== ROHU_029715, Retinol-binding 4-A-like protein, Labeo rohita ==

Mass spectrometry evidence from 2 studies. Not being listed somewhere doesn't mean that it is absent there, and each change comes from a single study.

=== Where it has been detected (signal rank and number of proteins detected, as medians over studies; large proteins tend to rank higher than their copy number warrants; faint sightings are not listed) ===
• kidney (Labeo rohita with Edwardsiella tarda): #300 of 660 (1 study)
• kidney: #340 of 820 (1 study)
• intestine: #1300 of 2000 (1 study)